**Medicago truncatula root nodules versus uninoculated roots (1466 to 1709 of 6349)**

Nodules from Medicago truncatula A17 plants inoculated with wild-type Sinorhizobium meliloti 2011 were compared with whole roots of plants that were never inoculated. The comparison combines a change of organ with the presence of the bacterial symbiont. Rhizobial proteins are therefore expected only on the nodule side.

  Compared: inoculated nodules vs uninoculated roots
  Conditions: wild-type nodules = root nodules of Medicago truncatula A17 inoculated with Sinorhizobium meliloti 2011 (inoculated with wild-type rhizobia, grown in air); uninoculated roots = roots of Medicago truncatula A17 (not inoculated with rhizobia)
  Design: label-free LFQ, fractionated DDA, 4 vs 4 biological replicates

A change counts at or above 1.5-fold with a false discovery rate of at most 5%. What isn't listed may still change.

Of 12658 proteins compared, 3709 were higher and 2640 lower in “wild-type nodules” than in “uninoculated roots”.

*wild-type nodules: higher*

| gene or accession | protein | matched species | fold change | replicates agreeing |
| --- | --- | --- | --- | --- |
| glmU | putative Bifunctional protein GlmU: UDP-N-acetylglucosamine pyrophosphorylase and Glucosamine-1-phosphate N-acetyltransferase | Sinorhizobium meliloti | 62× | 4/4 |
| dnaX | Putative DNA polymerase III subunit TAU protein | Sinorhizobium meliloti | 62× | 4/4 |
| ID:35966520 | Putative organic hydroperoxide resistance protein | Sinorhizobium meliloti | 60× | 4/4 |
| katB | KatB catalase/peroxidase | Sinorhizobium meliloti | 60× | 4/4 |
| lysA | putative diaminopimelate DAP decarboxylase | Sinorhizobium meliloti | 60× | 4/4 |
| katA | Catalase | Sinorhizobium meliloti | 59× | 4/4 |
| glxB | Putative glutamine amidotransferase | Sinorhizobium meliloti | 59× | 4/4 |
| ID:35965917 | Hypothetical protein | Sinorhizobium meliloti | 59× | 4/4 |
| ID:35968833 | Hypothetical protein | Sinorhizobium meliloti | 59× | 4/4 |
| ID:35936499 | Aldehyde dehydrogenase (NAD+) | Sinorhizobium meliloti | 58× | 4/4 |
| 11435155 | Zinc finger CCCH domain protein | Medicago truncatula | 58× | 4/4 |
| choV | Putative choline ABC transporter,ATP-binding component | Sinorhizobium meliloti | 57× | 4/4 |
| dnaN | putative DNA polymerase III,beta chain | Sinorhizobium meliloti | 57× | 4/4 |
| hisA | putative phosphoribosylformimino-5-aminoimidazole carboxamide ribotide isomerase | Sinorhizobium meliloti | 55× | 4/4 |
| edd | Phosphogluconate dehydratase | Sinorhizobium meliloti | 55× | 4/4 |
| ID:35967445 | Putative periplasmic solute-binding protein | Sinorhizobium meliloti | 54× | 4/4 |
| moaA | putative molybdenum cofactor biosynthesis protein | Sinorhizobium meliloti | 54× | 4/4 |
| trpC | putative indole-3-glycerol phosphate synthase (IGPS) tryptophan biosynthesis lyase decarboxylase | Sinorhizobium meliloti | 53× | 4/4 |
| ID:35967867 | Putative ABC-transporter ATP-binding protein | Sinorhizobium meliloti | 52× | 4/4 |
| metQ | putative D-methionine-binding lipoprotein MetQ | Sinorhizobium meliloti | 52× | 4/4 |
| ID:35968384 | Putative polynucleotide adenylyltransferase | Sinorhizobium meliloti | 50× | 4/4 |
| 11410191 | Polygalacturonase plant-like protein | Medicago truncatula | 50× | 4/4 |
| dxs | putative 1-deoxyxylulose-5-phosphate synthase | Sinorhizobium meliloti | 50× | 4/4 |
| cobQ | putative cobyric acid synthase | Sinorhizobium meliloti | 49× | 4/4 |
| fixX | FixX ferredoxin-like protein | Sinorhizobium meliloti | 49× | 4/4 |
| aglK | Alpha-glucosides ABC transporter,ATP binding component | Sinorhizobium meliloti | 49× | 4/4 |
| ID:35967702 | hypothetical protein,signal peptide | Sinorhizobium meliloti | 49× | 4/4 |
| G7JL58 | PLC-like phosphodiesterase superfamily protein | Medicago truncatula | 48× | 4/4 |
| thrB | Putative homoserine kinase | Sinorhizobium meliloti | 48× | 4/4 |
| ID:35969037 | hypothetical protein | Sinorhizobium meliloti | 46× | 4/4 |
| G7J6M8 | Cysteine-rich receptor-kinase-like protein | Medicago truncatula | 46× | 4/4 |
| ndh | Putative NADH dehydrogenase transmembrane protein | Sinorhizobium meliloti | 45× | 4/4 |
| puuC | Putative gamma-glutamyl-gamma-aminobutyraldehyde dehydrogenase | Sinorhizobium meliloti | 44× | 4/4 |
| sdhB | putative succinate dehydrogenase iron-sulfur protein | Sinorhizobium meliloti | 44× | 4/4 |
| ID:35973120 | Putative dihydrodipicolinate synthetase | Sinorhizobium meliloti | 44× | 4/4 |
| 11412477 | Pectinesterase inhibitor | Medicago truncatula | 44× | 4/4 |
| hisG | putative ATP phosphoribosyltransferase | Sinorhizobium meliloti | 43× | 4/4 |
| ID:35935086 | hypothetical protein | Sinorhizobium meliloti | 43× | 4/4 |
| ID:35936437 | ABC transporter,periplasmic solute-binding protein | Sinorhizobium meliloti | 43× | 4/4 |
| ntrY | putative nitrogen regulation transmembrane protein | Sinorhizobium meliloti | 42× | 4/4 |
| ID:35968190 | Putative aldehyde dehydrogenase | Sinorhizobium meliloti | 42× | 4/4 |
| ID:35917868 | Transcriptional regulator,GntR family | Sinorhizobium meliloti | 42× | 4/4 |
| parE | putative topoisomerase IV subunit B | Sinorhizobium meliloti | 41× | 4/4 |
| MtN6 | Nodulin 6 | Medicago truncatula | 40× | 4/4 |
| ID:35967247 | Methyltransferase | Sinorhizobium meliloti | 40× | 4/4 |
| ID:35967483 | Oxidoreductase UbiH/COQ6 family | Sinorhizobium meliloti | 40× | 4/4 |
| ID:35966773 | Putative ABC transporter ATP-binding protein | Sinorhizobium meliloti | 39× | 4/4 |
| mexE2 | Putative multidrug efflux system transmembrane protein | Sinorhizobium meliloti | 39× | 4/4 |
| ID:35968363 | Hypothetical protein | Sinorhizobium meliloti | 38× | 4/4 |
| dgoK1 | Putative 2-dehydro-3-deoxygalactonokinase | Sinorhizobium meliloti | 38× | 4/4 |
| fdsA | putative NAD-dependent formate dehydrogenase alpha subunit | Sinorhizobium meliloti | 38× | 4/4 |
| 25487683 | Early nodulin-like protein | Medicago truncatula | 38× | 4/4 |
| wrbA1 | Putative flavoprotein | Sinorhizobium meliloti | 38× | 4/4 |
| gltB | putative glutamate synthase NADPH large chain | Sinorhizobium meliloti | 38× | 4/4 |
| 25498595 | 2OG-Fe(II) oxygenase family oxidoreductase | Medicago truncatula | 38× | 4/4 |
| ppdK | Putative pyruvate phosphate dikinase | Sinorhizobium meliloti | 37× | 4/4 |
| aatC | putative aminotransferase | Sinorhizobium meliloti | 37× | 4/4 |
| 25484298 | Desacetoxyvindoline 4-hydroxylase, putative | Medicago truncatula | 37× | 4/4 |
| ID:35967097 | hypothetical protein | Sinorhizobium meliloti | 36× | 4/4 |
| A0A072V5T9 | Inosine-uridine preferring nucleoside hydrolase | Medicago truncatula | 35× | 4/4 |
| MTR_3g077910 | Carbonic anhydrase | Medicago truncatula | 35× | 4/4 |
| ID:35965653 | putative oxidoreductase | Sinorhizobium meliloti | 35× | 4/4 |
| zwf | Glucose-6-phosphate 1-dehydrogenase | Sinorhizobium meliloti | 34× | 4/4 |
| ID:35968438 | Omega-amino acid--pyruvate aminotransferase | Sinorhizobium meliloti | 34× | 4/4 |
| nuoD1 | putative NADH-quinone oxidoreductase subunit D 1 | Sinorhizobium meliloti | 34× | 4/4 |
| MTR_0795s0020 | Metal ion-binding protein, putative | Medicago truncatula | 33× | 4/4 |
| 11435654 | Putative ribonuclease III | Medicago truncatula | 33× | 4/4 |
| groEL3 | 60 kDa chaperonin | Sinorhizobium meliloti | 33× | 4/4 |
| ID:35965298 | ATP-dependent nuclease / helicase | Sinorhizobium meliloti | 33× | 4/4 |
| 25485973 | Putative cysteamine dioxygenase | Medicago truncatula | 33× | 4/4 |
| rlmN | Putative ribosomal RNA large subunit methyltransferase N | Sinorhizobium meliloti | 32× | 4/4 |
| NIN | Nodule inception protein | Medicago truncatula | 32× | 4/4 |
| ID:35968423 | hypothetical protein | Sinorhizobium meliloti | 32× | 4/4 |
| agaL2 | putative alpha-galactosidase (melibiase) | Sinorhizobium meliloti | 32× | 4/4 |
| ftsY | Putative cell division protein | Sinorhizobium meliloti | 32× | 4/4 |
| 25483264 | Drug resistance transporter-like ABC domain protein | Medicago truncatula | 32× | 4/4 |
| ID:35968723 | Putative adenosylcobalamin biosynthesis protein | Sinorhizobium meliloti | 32× | 4/4 |
| 25489547 | LRR receptor-like kinase | Medicago truncatula | 32× | 4/4 |
| GLB3-1 | Group 2 truncated hemoglobin 3-1 | Medicago truncatula | 32× | 4/4 |
| ID:35966463 | putative peroxiredoxin protein | Sinorhizobium meliloti | 32× | 4/4 |
| fixH | FixH nitrogen fixation protein | Sinorhizobium meliloti | 31× | 4/4 |

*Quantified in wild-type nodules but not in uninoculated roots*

| gene or accession | description | matched species | replicates detected |
| --- | --- | --- | --- |
| ID:35937456 | hypothetical protein | Sinorhizobium meliloti | 4/4 |
| sdhC | putative succinate dehydrogenase cytochrome B-556 subunit transmembrane protein | Sinorhizobium meliloti | 4/4 |
| nuoN | putative NADH dehydrogenase I chain N transmembrane protein | Sinorhizobium meliloti | 4/4 |
| ID:35965787 | Putative peptidase | Sinorhizobium meliloti | 4/4 |
| ID:35965511 | Putative ATP-binding ABC transporter | Sinorhizobium meliloti | 4/4 |
| ID:35967361 | Putative lipoprotein | Sinorhizobium meliloti | 4/4 |
| ID:35973342 | hypothetical protein | Sinorhizobium meliloti | 4/4 |
| ID:35965718 | Putative sugar epimerase family protein | Sinorhizobium meliloti | 4/4 |
| ID:35967205 | Hypothetical protein | Sinorhizobium meliloti | 4/4 |
| 11421374 | MAP kinase kinase kinase | Medicago truncatula | 4/4 |
| ID:35965457 | Putative taurine,valine,isoleucine and leucine ABC transporter,ATP-binding component | Sinorhizobium meliloti | 4/4 |
| exbB | putative biopolymer transport transmembrane protein | Sinorhizobium meliloti | 4/4 |
| ID:35937656 | Putative iron uptake ABC transporter periplasmic solute-binding protein precursor | Sinorhizobium meliloti | 4/4 |
| corA1 | putative magnesium and cobalt transport transmembrane protein | Sinorhizobium meliloti | 4/4 |
| dapE | putative succinyl-diaminopimelate desuccinylase | Sinorhizobium meliloti | 4/4 |
| dapF | putative diaminopimelate epimerase | Sinorhizobium meliloti | 4/4 |
| 11440669 | Nodule-specific Glycine Rich Peptide MtNodGRP2B | Medicago truncatula | 4/4 |
| cobM | putative precorrin-4 C11-methyltransferase | Sinorhizobium meliloti | 4/4 |
| ID:35936397 | hypothetical protein | Sinorhizobium meliloti | 4/4 |
| rpe | putative D-ribulose-5-phosphate 3-epimerase | Sinorhizobium meliloti | 4/4 |
| ID:35966344 | putative trimethylamine methyltransferase family protein | Sinorhizobium meliloti | 4/4 |
| ID:35968879 | Hypothetical protein | Sinorhizobium meliloti | 4/4 |
| hypQ | Hydroxyproline ABC transporter ATP-binding protein | Sinorhizobium meliloti | 4/4 |
| MTR_8g039130 | Nodule Cysteine-Rich (NCR) secreted peptide | Medicago truncatula | 4/4 |
| 11445037 | Papain family cysteine protease | Medicago truncatula | 4/4 |
| cobK | putative precorrin-6X reductase | Sinorhizobium meliloti | 4/4 |
| moeA | putative molybdopterin biosynthesis protein | Sinorhizobium meliloti | 4/4 |
| ID:35965573 | Hypothetical protein | Sinorhizobium meliloti | 4/4 |
| ID:35938130 | Putative enoyl-CoA hydratase | Sinorhizobium meliloti | 4/4 |
| rkpZ2 | Lipopolysaccharide processing protein (Polysaccharide chain length determinant protein),involved in capsule polysaccharide biosynthesis | Sinorhizobium meliloti | 4/4 |
| htpX | Putative protease transmembrane protein | Sinorhizobium meliloti | 4/4 |
| glgA1 | putative glycogen synthase (starch [bacterial glycogen] synthase) | Sinorhizobium meliloti | 4/4 |
| tatB | Sec-independent translocase transmembrane protein | Sinorhizobium meliloti | 4/4 |
| MTR_0054s0190 | Nodule Cysteine-Rich (NCR) secreted peptide | Medicago truncatula | 4/4 |
| ID:35935479 | Diguanylate cyclase/phosphodiesterase | Sinorhizobium meliloti | 4/4 |
| ID:35967283 | hypothetical protein | Sinorhizobium meliloti | 4/4 |
| ID:35967744 | Hypothetical protein | Sinorhizobium meliloti | 4/4 |
| ate | Putative arginyl-tRNA--protein transferase | Sinorhizobium meliloti | 4/4 |
| ID:35968604 | Putative transcription regulator | Sinorhizobium meliloti | 4/4 |
| ID:35968057 | Putative oxidoreductase | Sinorhizobium meliloti | 4/4 |
| ID:35916521 | Putative epimerase | Sinorhizobium meliloti | 4/4 |
| ID:35938002 | hypothetical protein | Sinorhizobium meliloti | 4/4 |
| ID:35965557 | Putative nudix hydrolase family protein | Sinorhizobium meliloti | 4/4 |
| ID:35968351 | hypothetical protein | Sinorhizobium meliloti | 4/4 |
| MTR_7g063220 | C2H2 and C2HC zinc finger protein | Medicago truncatula | 4/4 |
| MTR_3g025420 | Nodule Cysteine-Rich (NCR) secreted peptide | Medicago truncatula | 4/4 |
| moaB | putative molybdenum cofactor biosynthesis protein B | Sinorhizobium meliloti | 4/4 |
| ID:35919207 | hypothetical protein | Sinorhizobium meliloti | 4/4 |
| cobJ | putative precorrin-3B C17-methyltransferase | Sinorhizobium meliloti | 4/4 |
| ID:35967460 | hypothetical protein | Sinorhizobium meliloti | 4/4 |
| lldD | Putative L-lactate dehydrogenase (cytochrome) protein | Sinorhizobium meliloti | 4/4 |
| ID:35968100 | Putative acetyltransferase | Sinorhizobium meliloti | 4/4 |
| ID:35966885 | Putative enoyl CoA hydratase | Sinorhizobium meliloti | 4/4 |
| ID:35967590 | Hypothetical protein | Sinorhizobium meliloti | 4/4 |
| smoE | Putative C6 polyol ABC transporter,periplasmic solute-binding component | Sinorhizobium meliloti | 4/4 |
| ID:35922548 | hypothetical protein | Sinorhizobium meliloti | 4/4 |
| ID:35965255 | hypothetical protein | Sinorhizobium meliloti | 4/4 |
| ID:35968849 | Conserved hypothetical transmembrane protein,signal peptide | Sinorhizobium meliloti | 4/4 |
| chaC | Putative cation transport protein | Sinorhizobium meliloti | 4/4 |
| ID:35936685 | hypothetical protein | Sinorhizobium meliloti | 4/4 |
| queF | putative NADPH-dependent 7-cyano-7-deazaguanine reductase | Sinorhizobium meliloti | 4/4 |
| thiE | Putative thiamine-phosphate pyrophosphorylase | Sinorhizobium meliloti | 4/4 |
| ID:35968128 | putative transmembrane protein | Sinorhizobium meliloti | 4/4 |
| ID:35967813 | putative transmembrane protein | Sinorhizobium meliloti | 4/4 |
| atpB | putative ATP synthase A chain transmembrane protein | Sinorhizobium meliloti | 4/4 |
| ID:35965970 | putative transmembrane protein | Sinorhizobium meliloti | 4/4 |
| ID:35968366 | hypothetical protein | Sinorhizobium meliloti | 4/4 |
| 11408160 | C2H2 type zinc finger protein | Medicago truncatula | 4/4 |
| lolC | Putative lipoprotein-releasing system transmembrane protein | Sinorhizobium meliloti | 4/4 |
| mocA | Putative oxidoreductase | Sinorhizobium meliloti | 4/4 |
| ID:35967831 | Putative sodium:alanine symporter family protein | Sinorhizobium meliloti | 4/4 |
| ID:35968199 | Putative ATP-binding ABC transporter | Sinorhizobium meliloti | 4/4 |
| citE | putative citrate lyase beta chain (citrase) (citryl-CoA lyase subunit) | Sinorhizobium meliloti | 4/4 |
| mttB2 | putative trimethylamine methyltransferase | Sinorhizobium meliloti | 4/4 |
| ID:35936407 | putative UDP-glucose/GDP-mannose dehydrogenase | Sinorhizobium meliloti | 4/4 |
| ID:35965634 | Putative AB hydrolase superfamily protein | Sinorhizobium meliloti | 4/4 |
| lpxA | putative acyl-[acyl-carrier-protein]--UDP-N-acetyl glucosamine O-acyltransferase (UDP-N-acetylglucosamine acyltransferase) | Sinorhizobium meliloti | 4/4 |
| ID:35969069 | Inosine-uridine preferring nucleoside hydrolase family protein | Sinorhizobium meliloti | 4/4 |
| 11425847 | Putative transcription factor C2H2 family | Medicago truncatula | 4/4 |
| proB1 | putative glutamate 5-kinase | Sinorhizobium meliloti | 4/4 |
| ID:35969212 | Short-chain type dehydrogenase/reductase | Sinorhizobium meliloti | 4/4 |
| ID:35968176 | putative transcriptional regulator | Sinorhizobium meliloti | 4/4 |

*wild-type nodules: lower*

| id | accession | description | fold change | replicates agreeing |
| --- | --- | --- | --- | --- |
| SEO-F2 | E2FKJ1 | Putative thioredoxin-like, sieve element occlusion | 3.9× | 4/4 |
| 25499537 | A0A072U3J9 | Gibberellin receptor GID1, putative | 3.9× | 3/3 |
| 25491120 | A0A072UZ84 | Glycosyltransferase | 3.9× | 2/2 |
| 11433182 | G7KBQ8 | Kinase 1B | 3.9× | 4/4 |
| G7ILE5 | G7ILE5 | NADPH-dependent quinone oxidoreductase | 3.9× | 4/4 |
| 25489067 | A0A072UX30 | LRR and NB-ARC domain disease resistance protein | 3.9× | 4/4 |
| 25484506 | A0A072VXP3 | Isoflavone-7-O-methyltransferase | 3.9× | 4/4 |
| 25487042 | I3T074 | Glutathione S-transferase, amino-terminal domain protein | 3.9× | 4/4 |
| 11445926 | G7L9V7 | Pectinesterase | 3.9× | 4/4 |
| 11430289 | G7JXM9 | Eukaryotic aspartyl protease family protein | 3.9× | 4/4 |
| 11433230 | G7JA60 | Purple acid phosphatase | 3.9× | 3/3 |
| 11411259 | G7LHY3 | DUF538 family protein | 3.9× | 4/4 |
| 11428411 | G7K511 | Caffeic acid O-methyltransferase | 3.9× | 4/4 |
| G7JG55 | G7JG55 | Receptor-like kinase | 3.9× | 3/3 |
| 11410042 | G7JPE3 | Root cap/late embryogenesis-like protein | 3.9× | 2/2 |
| A0A072UVE3 | A0A072UVE3 | BZIP transcription factor | 3.9× | 4/4 |
| A0A072VCZ9 | A0A072VCZ9 | Bark storage-like protein | 3.9× | 4/4 |
| 11405415 | G7IVH5 | Pectinesterase | 3.9× | 4/4 |
| G7J9Z8 | G7J9Z8 | 2-nitropropane dioxygenase-like protein | 3.8× | 4/4 |
| G7LIM7 | G7LIM7 | Chlorophyllide A oxygenase | 3.8× | 4/4 |
| 11408558 | G7K579 | Cytochrome P450 81E8 | 3.8× | 3/3 |
| 11445459 | G7KLI9 | NBS-LRR type disease resistance protein | 3.8× | 4/4 |
| 11406150 | G7LIR4 | General regulatory factor 2 | 3.8× | 4/4 |
| 11409358 | G7L2D3 | Pectate lyase | 3.8× | 4/4 |
| MTR_1g088610 | G7IF65 | Glycoside hydrolase family 1 protein | 3.8× | 4/4 |
| 11438852 | G7KVQ8 | Polygalacturonase inhibitor protein | 3.8× | 4/4 |
| 25501796 | A0A072TUY9 | Non-specific serine/threonine protein kinase | 3.8× | 4/4 |
| G8A1U2 | G8A1U2 | LysM domain GPI-anchored protein | 3.8× | 4/4 |
| 25483833 | A0A072VK82 | Germin-like protein | 3.8× | 4/4 |
| 11434453 | G7K2I5 | GRAS family transcription factor | 3.8× | 2/2 |
| 25497206 | A0A072UA80 | Gibberellin receptor GID1, putative | 3.8× | 4/4 |
| 25487592 | A0A072VB85 | Disease resistance protein (CC-NBS-LRR class) family protein | 3.8× | 3/3 |
| 11428083 | G7JR99 | Legume lectin beta domain protein | 3.8× | 3/3 |
| 25488210 | A0A072VGT5 | Putative EGF-like calcium-binding domain, PA domain-containing protein | 3.8× | 4/4 |
| 11428029 | Q2HTP6 | Leucine-rich repeat, plant specific | 3.8× | 4/4 |
| 25486347 | A0A072VG12 | Short-chain dehydrogenase/reductase family protein | 3.8× | 4/4 |
| 11425204 | G7KWC7 | Dirigent protein | 3.8× | 4/4 |
| G7KMF5 | G7KMF5 | Cysteine-rich receptor-kinase-like protein | 3.8× | 3/3 |
| MTR_1g063120 | A0A072VL68 | 4-coumarate:CoA ligase-like protein | 3.8× | 4/4 |
| 25500148 | A0A072TM99 | Alpha/beta fold hydrolase | 3.8× | 4/4 |
| 11430773 | G7IP26 | Receptor-like kinase | 3.8× | 4/4 |
| G7JY00 | G7JY00 | Putative ureide permease | 3.8× | 3/3 |
| 11410061 | G7IAA4 | ABC transporter I family protein | 3.8× | 4/4 |
| 11411453 | B7FL46 | Fasciclin-like arabinogalactan protein | 3.8× | 3/3 |
| 11409778 | B7FJK4 | NADH-cytochrome b5 reductase | 3.8× | 4/4 |
| MTR_5g032880 | G7JYV9 | 1-aminocyclopropane-1-carboxylate oxidase | 3.7× | 4/4 |
| 11439308 | G7IK85 | Mg-protoporphyrin IX chelatase | 3.7× | 3/3 |
| A0A072UCM6 | A0A072UCM6 | Glutamate decarboxylase | 3.7× | 4/4 |
| 11436699 | G7K566 | Cytochrome P450 family 71 protein | 3.7× | 4/4 |
| G7JAB0 | G7JAB0 | Pathogenic type III effector avirulence factor Avr AvrRpt-cleavage: cleavage site protein | 3.7× | 4/4 |
| 25489165 | I3SAY7 | Putative magnesium-protoporphyrin IX monomethyl ester (Oxidative) cyclase | 3.7× | 3/3 |
| 25491632 | A0A072UI35 | Pectinesterase | 3.7× | 2/2 |
| G7K9E3 | G7K9E3 | Methylesterase | 3.7× | 4/4 |
| 25488202 | A0A072V698 | Peroxidase | 3.7× | 4/4 |
| 11440447 | G7KWC0 | Dirigent protein | 3.7× | 2/2 |
| 11442573 | G7KNI3 | Cytosolic aldehyde dehydrogenase | 3.7× | 4/4 |
| 25496108 | G8A0T0 | Myb/SANT-like DNA-binding domain protein | 3.7× | 4/4 |
| 25483720 | A0A072VIT5 | Harpin-induced-like protein | 3.7× | 4/4 |
| G7INU9 | G7INU9 | Peroxidase | 3.7× | 4/4 |
| 11420425 | G7I8B8 | Cinnamyl alcohol dehydrogenase-like protein | 3.7× | 4/4 |
| 11432355 | G7L0P7 | Glutathione S-transferase | 3.7× | 4/4 |
| A0A072US99 | A0A072US99 | 2-oxoglutarate-dependent dioxygenase | 3.7× | 4/4 |
| 25498524 | A0A072TZX2 | 2OG-Fe(II) oxygenase family oxidoreductase | 3.7× | 4/4 |
| 11410161 | G7K5M6 | Germin-like protein | 3.7× | 4/4 |
| 11416048 | G7IKK4 | Peroxidase | 3.7× | 4/4 |
| 11436176 | G7LBB5 | Putative small GTPase superfamily, P-loop containing nucleoside triphosphate hydrolase | 3.7× | 4/4 |
| A0A072VPP5 | A0A072VPP5 | Aldo/keto reductase family oxidoreductase | 3.7× | 4/4 |
| MTR_8g007675 | A0A072TKK7 | Alpha/beta fold hydrolase | 3.7× | 4/4 |
| 11437869 | G7KWW4 | Pectinesterase | 3.7× | 4/4 |
| 11444998 | G7JR11 | ABC transporter B family protein | 3.7× | 4/4 |
| 11438459 | G7JYL2 | Expansin-B1-like protein | 3.7× | 4/4 |
| 11422849 | G7ID32 | Gibberellin receptor GID1, putative | 3.6× | 4/4 |
| 11414542 | G7JMZ5 | Anthocyanin 5-aromatic acyltransferase | 3.6× | 4/4 |
| A0A072UCK9 | A0A072UCK9 | Putative senescence/spartin-associated | 3.6× | 4/4 |
| 11408001 | G7JPF9 | Fasciclin-like arabinogalactan protein | 3.6× | 3/3 |
| MTR_4g036150 | G7JRE8 | Zinc-binding dehydrogenase family oxidoreductase | 3.6× | 4/4 |
| A0A072VAC6 | A0A072VAC6 | LRR receptor-like kinase | 3.6× | 2/2 |
| 11427712 | G7K8D4 | Disease resistance protein (TIR-NBS-LRR class) | 3.6× | 4/4 |
| 25485270 | A0A072VQM5 | Cysteine-rich receptor-kinase-like protein | 3.6× | 4/4 |
| 11441517 | G7LIL2 | Dicarboxylate carrier protein | 3.6× | 3/3 |
| MTR_8g052120 | G7L9C4 | Receptor-like serine/threonine-protein kinase | 3.6× | 4/4 |